Mus musculus L3mbtl3, Lethal(3)malignant brain tumor-like protein 3 [Q8BLB7]

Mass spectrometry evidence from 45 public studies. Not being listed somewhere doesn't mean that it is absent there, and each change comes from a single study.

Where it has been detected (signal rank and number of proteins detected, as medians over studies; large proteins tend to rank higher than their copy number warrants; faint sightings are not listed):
- cortical GFP-negative cells; no. 1700 of 3200 (1 study)
- lung adenocarcinoma cells; no. 2800 of 5500 (1 study)
- cortical neurons; no. 3400 of 7000 (2 studies, 1100 to 5600)
- C2C12 cells; no. 3400 of 7200 (1 study)
- Th17 cells; no. 3300 of 6000 (1 study)
- activated CD4+ T cells; no. 3000 of 4800 (1 study)
- CD4+ T cells; no. 3800 of 7100 (3 studies, 3700 to 4000)
- blood progenitor cells; no. 4100 of 8300 (1 study)
- cultured microglia; no. 4000 of 7000 (1 study)
- cortical neurons (Mus musculus with West Nile virus); no. 3300 of 4800 (1 study)
- glomerulus; no. 4000 of 6300 (1 study)
- CD8+ T cells; no. 4200 of 6900 (5 studies, 3000 to 5200)
- T cells; no. 4100 of 6100 (1 study)
- hepatoma cells; no. 4900 of 8600 (1 study)
- microglia; no. 4700 of 7800 (2 studies, 3700 to 5700)
- B cells; no. 4600 of 7000 (2 studies, 4500 to 4700)
- Th2 cells; no. 4800 of 7200 (1 study)
- anterior presomitic mesoderm; no. 5000 of 7500 (1 study)
- posterior presomitic mesoderm; no. 5200 of 7800 (1 study)
- somites; no. 5300 of 7800 (1 study)
- thymus; no. 5400 of 7900 (2 studies)
- spinal cord macrophages; no. 5600 of 8400 (1 study)
- glomeruli; no. 6600 of 9700 (1 study)

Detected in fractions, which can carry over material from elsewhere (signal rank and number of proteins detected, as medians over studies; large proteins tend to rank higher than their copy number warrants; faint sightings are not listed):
- C2C12 cells, nucleus; no. 1100 of 5800 (1 study)
- embryonic stem cells, nucleus; no. 850 of 3100 (1 study)

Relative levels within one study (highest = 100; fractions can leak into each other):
- fractions of neural stem cells: nucleus 100, whole 31, cytosol 12

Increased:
- epiblast-like cells (48 h differentiation) vs naive embryonic stem cells, both wild type, in epiblast-like cells differentiated for 48 h from mouse J1 embryonic stem cells vs naive mouse J1 embryonic stem cells cultured in 2i/LIF: 2.1× (n=3)
- 4 weeks vs 1 week of age, in spleen of C57BL/6J mice: 1.6× (n=10)

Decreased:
- LPS + IL-4 stimulation vs naive, in primary B cells from mouse lymph nodes, activated in culture: 4.1× (n=3)
- activated vs naive, in primary B cells from mouse lymph nodes: 3.4× (n=3)
- LPS and IL-4 (24 h) vs naive, in CD19+ B cells sorted from lymph nodes of adult C57BL/6 mice: 2.2× (n=3)
- TLR9 ligand added vs none, in wild-type B cells stimulated with anti-IgM and anti-CD40, in splenic CD23+ B cells from mice, purified and stimulated in vitro: 1.3× (n=4)
- TLR9 ligand added vs none, in Rock1 knockout B cells stimulated with anti-IgM and anti-CD40, in splenic CD23+ B cells from mice, purified and stimulated in vitro: 1.4× (n=4)
- anti-IgM (40 h) vs naive, in B cells purified from lymph nodes of adult C57BL/6 mice: 4.4× (n=3)
- anti-IgM + anti-CD40 + IL-4 (40 h) vs naive, in B cells purified from lymph nodes of adult C57BL/6 mice: 2.8× (n=3)
- CD3/CD28 activation for 48 h vs non-stimulated, empty vector, in primary CD4+ T cells from mice transduced with an empty vector: 1.7× (n=4)
- IgE and IL-4 vs untreated, in cultured primary mouse mast cells: 1.5× (n=4)
- IgE, IL-4 and IL-33 vs untreated, in cultured primary mouse mast cells: 1.7× (n=4)

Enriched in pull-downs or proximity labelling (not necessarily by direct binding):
- TAF3 reader-BASU pull-down vs nuclear BASU alone, in streptavidin pull-downs of nuclear lysates from mouse embryonic stem cells expressing BASU-tagged constructs: quantified only in TAF3 reader (n=4)
- BirA*-LSD1 pull-down vs BirA*-NLS, before retinoic acid, in streptavidin pull-downs from mouse embryonic stem cells stably expressing BirA* fusion proteins: 49× (n=4)
- BirA*-LSD1 pull-down vs BirA*-NLS, retinoic acid for 24 h, in streptavidin pull-downs from mouse embryonic stem cells stably expressing BirA* fusion proteins: 77× (n=4)
- BirA*-LSD1 pull-down vs BirA*-NLS, retinoic acid for 66 h, in streptavidin pull-downs from mouse embryonic stem cells stably expressing BirA* fusion proteins: 140× (n=4)

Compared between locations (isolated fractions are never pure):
- GFP-positive interneurons vs GFP-negative cells, both from sham mice, in Mus musculus: 2.3× higher (n=6)
- nucleus vs whole cell input, in mouse neural stem cells: 3.1× higher (n=4)
- nucleus vs cytosol, in mouse neural stem cells: 8.2× higher (n=4)

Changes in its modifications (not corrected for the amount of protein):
- S183 phosphorylation (Q8BLB7): day 3 vs day 1 after plating, wild-type Erk1, in mouse NIH3T3 cell clones stably expressing human Erk1: 3.1× higher (n=3)
- S580 phosphorylation (UID107113): 0.1 Gy X-rays vs unirradiated, 4 h after irradiation, in mouse IB10 embryonic stem cells: 2.1× higher (n=6)
- S605 phosphorylation (Q8BLB7): 5 min of epiblast-like cell induction vs untreated, in mouse embryonic stem cells (E14TG2a) differentiated towards epiblast-like cells: 5.4× higher (n=4)
- S605 phosphorylation (Q8BLB7): 30 min of epiblast-like cell induction vs untreated, in mouse embryonic stem cells (E14TG2a) differentiated towards epiblast-like cells: 7.7× higher (n=4)
- S605 phosphorylation (Q8BLB7): 1 h of epiblast-like cell induction vs untreated, in mouse embryonic stem cells (E14TG2a) differentiated towards epiblast-like cells: 8.7× higher (n=4)
- S605 phosphorylation (Q8BLB7): 24 h of epiblast-like cell induction vs untreated, in mouse embryonic stem cells (E14TG2a) differentiated towards epiblast-like cells: 6.2× higher (n=4)
- S605 phosphorylation (Q8BLB7): 72 h of epiblast-like cell induction vs untreated, in mouse embryonic stem cells (E14TG2a) differentiated towards epiblast-like cells: 5.9× higher (n=4)
- T609 phosphorylation (Q8BLB7): JAK2 V617F vs wild-type JAK2, both untreated, in mouse Ba/F3 pro-B cells expressing JAK2: 1.5× higher (n=4)
- T609 phosphorylation (Q8BLB7): EPO vs untreated, wild-type JAK2, in mouse Ba/F3 pro-B cells expressing JAK2: 2.3× higher (n=4)
- T609 phosphorylation (Q8BLB7): ruxolitinib and EPO vs EPO alone, wild-type JAK2, in mouse Ba/F3 pro-B cells expressing JAK2: 3.8× lower (n=4)
- T609 phosphorylation (Q8BLB7): MEK inhibitor vs DMSO, in mouse Ba/F3 pro-B cells expressing JAK2 V617F: 1.5× lower (n=4)
- T609 phosphorylation (Q8BLB7): quizartinib (24 h) vs untreated, in mouse Ba/F3 cells expressing FLT3-ITD with the insertion in the juxtamembrane domain: 1.8× lower (n=4)
- T609 phosphorylation (Q8BLB7): HBSS starvation (1 h) vs fed DMEM, in ULK1-re-expressing cells, in ULK1/ULK2 double knockout mouse embryonic fibroblasts: 2.4× lower (n=5)
- T609 phosphorylation (Q8BLB7): 5 min of epiblast-like cell induction vs untreated, in mouse embryonic stem cells (E14TG2a) differentiated towards epiblast-like cells: 5.4× higher (n=4)
- T609 phosphorylation (Q8BLB7): 30 min of epiblast-like cell induction vs untreated, in mouse embryonic stem cells (E14TG2a) differentiated towards epiblast-like cells: 7.7× higher (n=4)
- T609 phosphorylation (Q8BLB7): 1 h of epiblast-like cell induction vs untreated, in mouse embryonic stem cells (E14TG2a) differentiated towards epiblast-like cells: 8.7× higher (n=4)
- T609 phosphorylation (Q8BLB7): 24 h of epiblast-like cell induction vs untreated, in mouse embryonic stem cells (E14TG2a) differentiated towards epiblast-like cells: 5× higher (n=4)
- T609 phosphorylation (Q8BLB7): 72 h of epiblast-like cell induction vs untreated, in mouse embryonic stem cells (E14TG2a) differentiated towards epiblast-like cells: 3.9× higher (n=4)
- T609 phosphorylation (Q8BLB7): 4OHT induction of cRAF-ErT2 (2 h) vs non-induced, both with DMSO, in Erk1-knockout, Erk2-null mouse embryonic stem cells expressing analogue-sensitive Erk2 Q103A and inducible cRAF-ErT2: 2.2× higher (n=3)
- T609 phosphorylation (Q8BLB7): 1-NM-PP1 vs DMSO pretreatment, both with 4OHT induction, in Erk1-knockout, Erk2-null mouse embryonic stem cells expressing analogue-sensitive Erk2 Q103A and inducible cRAF-ErT2: 2.1× lower (n=3)